Mus musculus Nephrocystin-1 (Nphp1)

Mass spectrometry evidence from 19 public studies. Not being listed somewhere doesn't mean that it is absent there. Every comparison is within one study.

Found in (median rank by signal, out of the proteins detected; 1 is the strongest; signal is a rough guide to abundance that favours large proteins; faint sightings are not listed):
- round spermatids [#1200 of 6100 (2 studies, 970 to 1500)]
- testis [#1500 of 5500 (4 studies, 1200 to 2800)]
- retina [#2800 of 5900 (4 studies, 980 to 4300)]
- striatum [#4900 of 8800 (1 study)]
- liver [#4800 of 8100 (2 studies, 3000 to 6500)]
- cerebral cortex [#5200 of 8600 (1 study)]
- embryonic fibroblasts [#6200 of 9000 (1 study)]

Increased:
- round spermatids vs late diplotene spermatocytes, in sorted male germ cells from mouse testis: 2.2-fold (n=3)
- zygotene vs leptotene spermatocytes, in sorted male germ cells from mouse testis: 6.5-fold (n=3)
- early pachytene vs zygotene spermatocytes, in sorted male germ cells from mouse testis: 2.6-fold (n=3)

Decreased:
- low arginine vs normal arginine medium, both with DMSO, in mouse MBEC4 brain microvascular endothelial cells: 1.6-fold (n=3)
- low arginine vs normal arginine medium, both with GCN2iB, in mouse MBEC4 brain microvascular endothelial cells: 1.6-fold (n=3)
- Ndufs4 knockout vs non-targeting control, in allograft tumors of mouse melanoma cells grown in C57BL/6 mice: 6.8-fold (n=4)
- NHWD870 (4 mg/kg, 3 weeks) vs untreated, in testis of six-week-old male C57 mice: 1.6-fold (n=3)

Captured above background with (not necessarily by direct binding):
- anti-PRDM9 antibody IP vs rabbit serum mock IP, in immunoprecipitates from nuclear extracts of mouse testis: quantified only in anti-PRDM9 IP (n=3)